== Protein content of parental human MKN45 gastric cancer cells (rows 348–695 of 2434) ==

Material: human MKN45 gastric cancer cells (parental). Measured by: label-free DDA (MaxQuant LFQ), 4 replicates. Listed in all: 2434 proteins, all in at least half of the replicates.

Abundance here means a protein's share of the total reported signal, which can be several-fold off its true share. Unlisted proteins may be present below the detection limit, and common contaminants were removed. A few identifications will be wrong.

NCL [P19338]: 0.055%; PEBP1 [P30086]: 0.055%; GNB1 [P62873]: 0.054%; CHCHD2/CHCHD2P9 [Q9Y6H1]: 0.054%, detected in 3 of 4; DHCR7 [Q9UBM7]: 0.053%; GART [P22102]: 0.053%; ATP5MK [Q96IX5]: 0.053%; RPS7 [P62081]: 0.052%.
EPB41L2 [O43491]: 0.052%; SOD2 [P04179]: 0.052%; GLUD1/GLUD2 [P00367]: 0.052%; CAP1 [Q01518]: 0.052%; MGST2 [Q99735]: 0.052%; EHD1 [Q9H4M9]: 0.051%; KIF5B [P33176]: 0.051%; CACYBP [Q9HB71]: 0.051%.
CYB5R3 [P00387]: 0.051%; DNAJC11 [Q9NVH1]: 0.051%; HNRNPU [Q00839]: 0.051%; CISD2 [Q8N5K1]: 0.051%; RPS10/RPS10P5 [P46783]: 0.051%; NDUFA9 [Q16795]: 0.051%; KPNB1 [Q14974]: 0.05%; ILVBL [A1L0T0]: 0.05%.
TRAP1 [Q12931]: 0.05%; CDC42 [P60953]: 0.05%; ETF1 [P62495]: 0.05%; RPL23 [P62829]: 0.05%; S100A11 [P31949]: 0.05%; HKDC1 [Q2TB90]: 0.05%; RCC2 [Q9P258]: 0.05%; KIF23 [Q02241]: 0.05%.
HMGA1 [P17096]: 0.05%; DNM2 [P50570]: 0.05%; TMEM43 [Q9BTV4]: 0.049%; FAM3C [Q92520]: 0.049%; GNB2 [P62879]: 0.049%; EBP [Q15125]: 0.049%; AFG3L2 [Q9Y4W6]: 0.049%; NSF [P46459]: 0.049%.
STT3B [Q8TCJ2]: 0.048%; TMCO1 [Q9UM00]: 0.048%; RPL10 [P27635]: 0.048%; APEX1 [P27695]: 0.048%; PTRH2 [Q9Y3E5]: 0.048%; H1-2 [P16403]: 0.048%; PCYOX1 [Q9UHG3]: 0.048%; AK2 [P54819]: 0.048%.
RHOA [P61586]: 0.048%; VCP [P55072]: 0.048%; ATP13A1 [Q9HD20]: 0.047%; SYNCRIP [O60506]: 0.047%; RPL18A [Q02543]: 0.047%; ANXA5 [P08758]: 0.047%; MT-CO2 [P00403]: 0.046%; RPLP1 [P05386]: 0.046%.
RAB2A [P61019]: 0.046%; HMOX2 [P30519]: 0.046%; CYFIP1 [Q7L576]: 0.046%; ATP5PD [O75947]: 0.045%; RPL30 [P62888]: 0.045%; TMX1 [Q9H3N1]: 0.045%; ABCD3 [P28288]: 0.045%; MSN [P26038]: 0.045%.
DNAJA1 [P31689]: 0.045%; DNM1L [O00429]: 0.045%; NDUFS1 [P28331]: 0.045%; SAR1A [Q9NR31]: 0.044%; EDF1 [O60869]: 0.044%; IDH2 [P48735]: 0.044%; CAPZA2 [P47755]: 0.044%; ARF1/ARF3 [P84077]: 0.044%.
RER1 [O15258]: 0.044%; MANF [P55145]: 0.043%; ACTR3 [P61158]: 0.043%; VARS1 [P26640]: 0.043%; MOGS [Q13724]: 0.043%; UGDH [O60701]: 0.043%; VCL [P18206]: 0.043%; RPL36 [Q9Y3U8]: 0.043%.
BTF3 [P20290]: 0.043%; TMEM205 [Q6UW68]: 0.043%; EPRS1 [P07814]: 0.043%; CKAP5 [Q14008]: 0.043%; ABCE1 [P61221]: 0.042%; TXNDC5 [Q8NBS9]: 0.042%; AKR1C3 [P42330]: 0.042%; RPL31 [P62899]: 0.042%.
CTTN [Q14247]: 0.042%; RPS26/RPS26P11 [P62854]: 0.042%; RPL22 [P35268]: 0.042%; DIAPH1 [O60610]: 0.042%; CNP [P09543]: 0.042%; SSBP1 [Q04837]: 0.041%; MYO1B [O43795]: 0.041%; RPS18 [P62269]: 0.041%.
ALDH2 [P05091]: 0.041%; RPS28 [P62857]: 0.041%; BAG2 [O95816]: 0.041%; SAMM50 [Q9Y512]: 0.041%; ATP5ME [P56385]: 0.041%; PAICS [P22234]: 0.041%; ARF6 [P62330]: 0.04%; CDH1 [P12830]: 0.04%.
YKT6 [O15498]: 0.04%; RARS1 [P54136]: 0.04%; ATP5MG [O75964]: 0.04%, detected in 3 of 4; XRCC6 [P12956]: 0.04%; RPL32 [P62910]: 0.04%; TM9SF3 [Q9HD45]: 0.04%; OGDH [Q02218]: 0.04%; PGAM5 [Q96HS1]: 0.04%.
SUB1 [P53999]: 0.04%; PRDX3 [P30048]: 0.039%; DSG2 [Q14126]: 0.039%; ATAD3A [Q9NVI7]: 0.039%; ATP2B1 [P20020]: 0.039%; ACSL1 [P33121]: 0.039%; ITPR3 [Q14573]: 0.039%; DNAJA2 [O60884]: 0.038%.
TJP2 [Q9UDY2]: 0.038%; HEXB [P07686]: 0.038%; G3BP1 [Q13283]: 0.038%; DAD1 [P61803]: 0.038%; PRKDC [P78527]: 0.038%; ARCN1 [P48444]: 0.038%; PDLIM5 [Q96HC4]: 0.038%; VAPB [O95292]: 0.038%.
TNS3 [Q68CZ2]: 0.038%; TPM3 [P06753]: 0.037%; HMGCS2 [P54868]: 0.037%; PAK2 [Q13177]: 0.037%; XRCC5 [P13010]: 0.037%; CAPZB [P47756]: 0.037%; MESD [Q14696]: 0.037%; MYH10 [P35580]: 0.037%.
SPCS2 [Q15005]: 0.037%; ESYT2 [A0FGR8]: 0.037%; ACAA1 [P09110]: 0.037%; VASP [P50552]: 0.036%; NDUFS2 [O75306]: 0.036%; SEC63 [Q9UGP8]: 0.036%; DNAJC7 [Q99615]: 0.036%; RPS17 [P08708]: 0.036%.
BZW2 [Q9Y6E2]: 0.036%; NDUFB10 [O96000]: 0.036%; NDUFA4 [O00483]: 0.035%, detected in 3 of 4; YWHAG [P61981]: 0.035%; AGPS [O00116]: 0.035%; EIF2S1 [P05198]: 0.035%; FKBP11 [Q9NYL4]: 0.035%; EIF3A [Q14152]: 0.035%.
SDHB [P21912]: 0.035%; CAPG [P40121]: 0.035%; TMEM109 [Q9BVC6]: 0.035%; LEMD3 [Q9Y2U8]: 0.035%; XPO1 [O14980]: 0.035%; HADHB [P55084]: 0.034%; RPL35A [P18077]: 0.034%; HNRNPC [P07910]: 0.034%.
NDUFAF2 [Q8N183]: 0.034%; UQCR10 [Q9UDW1]: 0.034%; SEPTIN10 [Q9P0V9]: 0.034%; GNAI2 [P04899]: 0.034%; RTN4 [Q9NQC3]: 0.034%; MACF1 [H3BPE1]: 0.034%; AGK [Q53H12]: 0.033%; PTGS2 [P35354]: 0.033%.
DDX6 [P26196]: 0.033%; TMEM30A [Q9NV96]: 0.033%; CYB5B [O43169]: 0.033%; SEC23B [Q15437]: 0.033%; COX5A [P20674]: 0.033%; RUVBL1 [Q9Y265]: 0.033%; COLGALT1 [Q8NBJ5]: 0.033%; SQSTM1 [Q13501]: 0.033%.
FEN1 [P39748]: 0.033%; CD2AP [Q9Y5K6]: 0.033%; AP2B1 [P63010]: 0.033%; PSMD3 [O43242]: 0.033%; RPL26/RPL26L1 [P61254]: 0.032%; MYH14 [Q7Z406]: 0.032%; PPP2R1A [P30153]: 0.032%; POFUT1 [Q9H488]: 0.032%.
UBAP2L [Q14157]: 0.032%; MAP4 [P27816]: 0.032%; UMPS [P11172]: 0.032%; CAT [P04040]: 0.032%; BSG [P35613]: 0.032%; EIF3B [P55884]: 0.032%; TFAM [Q00059]: 0.032%; DHCR24 [Q15392]: 0.032%.
NDUFS3 [O75489]: 0.031%; GARS1 [P41250]: 0.031%; COX7A2 [P14406]: 0.031%; SSR1 [P43307]: 0.031%; HNRNPM [P52272]: 0.031%; EFHD2 [Q96C19]: 0.031%; RCN1 [Q15293]: 0.031%; RPS23 [P62266]: 0.031%.
QARS1 [P47897]: 0.031%; RUVBL2 [Q9Y230]: 0.031%; PLIN3 [O60664]: 0.031%; ERLIN1 [O75477]: 0.031%; EEA1 [Q15075]: 0.031%; RPL15 [P61313]: 0.031%; TPD52L2 [O43399]: 0.03%; NIBAN2 [Q96TA1]: 0.03%.
EIF5B [O60841]: 0.03%; TMSB4X [P62328]: 0.03%; MVP [Q14764]: 0.03%; PPA2 [Q9H2U2]: 0.03%; NUDC [Q9Y266]: 0.029%; OSBPL8 [Q9BZF1]: 0.029%; NSDHL [Q15738]: 0.029%; HNRNPA1/HNRNPA1L2/HNRNPA1L3 [P09651]: 0.029%.
HSPB1 [P04792]: 0.029%; FLOT1 [O75955]: 0.029%; MAOA [P21397]: 0.029%; CLPX [O76031]: 0.029%; EHD4 [Q9H223]: 0.029%; RPS21 [P63220]: 0.029%; TM9SF4 [Q92544]: 0.029%, detected in 3 of 4; RPL28 [P46779]: 0.028%.
GFPT1 [Q06210]: 0.028%; MARS1 [P56192]: 0.028%; FH [P07954]: 0.028%; ABCF1 [Q8NE71]: 0.028%; HMGB3 [O15347]: 0.028%; CYP51A1 [Q16850]: 0.028%; SLIRP [Q9GZT3]: 0.028%; PSMD11 [O00231]: 0.028%.
MAP2K1 [Q02750]: 0.028%; FDFT1 [P37268]: 0.028%; TRIM28 [Q13263]: 0.028%; OCIAD2 [Q56VL3]: 0.028%; EIF1 [P41567]: 0.028%; CD47 [Q08722]: 0.028%; GATM [P50440]: 0.028%; NUP210 [Q8TEM1]: 0.028%.
UQCRFS1 [P47985]: 0.027%; ATAD1 [Q8NBU5]: 0.027%; TUBB8 [Q3ZCM7]: 0.027%, detected in 3 of 4; RPS27L [Q71UM5]: 0.027%; PPIF [P30405]: 0.027%; DHX9 [Q08211]: 0.027%; RPL34 [P49207]: 0.027%, detected in 3 of 4; DNAH8 [Q96JB1]: 0.027%, detected in 2 of 4.
ACTR2 [P61160]: 0.027%; PKP2 [Q99959]: 0.027%; ANXA7 [P20073]: 0.026%; PRPS1 [P60891]: 0.026%; GOLGB1 [Q14789]: 0.026%; SLK [Q9H2G2]: 0.026%; HPGD [P15428]: 0.026%; LPCAT1 [Q8NF37]: 0.026%.
RETSAT [Q6NUM9]: 0.026%; IDH3A [P50213]: 0.026%; ECHS1 [P30084]: 0.026%; COPB2 [P35606]: 0.026%; LAMP1 [P11279]: 0.026%; NACA [Q13765]: 0.025%; MYO1D [O94832]: 0.025%; TWF1 [Q12792]: 0.025%.
HNRNPH1 [P31943]: 0.025%; PYCR1 [P32322]: 0.025%; PDAP1 [Q13442]: 0.025%; EIF4H [Q15056]: 0.025%; TPT1 [P13693]: 0.025%; HSPA6/HSPA7 [P17066]: 0.025%; MAOB [P27338]: 0.025%; AUP1 [Q9Y679]: 0.025%.
ACTA1/ACTC1/ACTG2/… [P68133]: 0.025%; PRDX6 [P30041]: 0.025%; ACACA [Q13085]: 0.024%; IGF2BP3 [O00425]: 0.024%; TIMM50 [Q3ZCQ8]: 0.024%; COMT [P21964]: 0.024%; SPCS1 [Q9Y6A9]: 0.024%, detected in 3 of 4; ABCC1 [P33527]: 0.024%.
AHCY [P23526]: 0.024%; CAPRIN1 [Q14444]: 0.024%; SFXN3 [Q9BWM7]: 0.024%; ECH1 [Q13011]: 0.024%; NDUFB4 [O95168]: 0.024%; NDUFV1 [P49821]: 0.024%; LGALS3 [P17931]: 0.024%; NT5E [P21589]: 0.024%.
PRDX5 [P30044]: 0.024%; ARPC4 [P59998]: 0.024%; LGALS3BP [Q08380]: 0.024%; ALG5 [Q9Y673]: 0.024%; CDK1 [P06493]: 0.024%; SACM1L [Q9NTJ5]: 0.023%; ANXA4 [P09525]: 0.023%; SLC16A1 [P53985]: 0.023%.
PLS3 [P13797]: 0.023%; PSME2 [Q9UL46]: 0.023%; KPNA2 [P52292]: 0.023%; OCIAD1 [Q9NX40]: 0.023%; NMES1 [Q9C002]: 0.023%; SEC11A [P67812]: 0.023%; FAR1 [Q8WVX9]: 0.023%; GMPS [P49915]: 0.023%.
STAT3 [P40763]: 0.023%; RPL37A [P61513]: 0.023%; LPCAT3 [Q6P1A2]: 0.023%; ARPC2 [O15144]: 0.023%; DDR1 [Q08345]: 0.023%; YWHAB [P31946]: 0.023%; NDUFA13 [Q9P0J0]: 0.022%; SPTLC1 [O15269]: 0.022%.
MAGT1 [Q9H0U3]: 0.022%; DDX5 [P17844]: 0.022%; PNPT1 [Q8TCS8]: 0.022%; GLRX3 [O76003]: 0.022%; TMX2 [Q9Y320]: 0.022%; GOLM1 [Q8NBJ4]: 0.022%; GAK [O14976]: 0.022%; DARS1 [P14868]: 0.022%.
TAP1 [Q03518]: 0.022%; PLS1 [Q14651]: 0.022%; MIA3 [Q5JRA6]: 0.022%; SGPL1 [O95470]: 0.022%; PGRMC2 [O15173]: 0.022%; PTPN1 [P18031]: 0.022%; ANKRD22 [Q5VYY1]: 0.022%; IDH3B [O43837]: 0.022%.
MUC1 [P15941]: 0.022%; TIMM44 [O43615]: 0.022%; BDH1 [Q02338]: 0.022%; ATP1B3 [P54709]: 0.022%; IPO7 [O95373]: 0.022%; DHRS7 [Q9Y394]: 0.022%; ARPC1B [O15143]: 0.022%; MYL12A/MYL12B [P19105]: 0.022%.
SRP72 [O76094]: 0.022%; ACOX1 [Q15067]: 0.021%; FKBP4 [Q02790]: 0.021%; SUCLA2 [Q9P2R7]: 0.021%; MRPS22 [P82650]: 0.021%; PDHB [P11177]: 0.021%; CTSC [P53634]: 0.021%; TARS1 [P26639]: 0.021%.
HUWE1 [Q7Z6Z7]: 0.021%; ABHD12 [Q8N2K0]: 0.021%; MIX23 [Q4VC31]: 0.021%; NDUFB9 [Q9Y6M9]: 0.021%.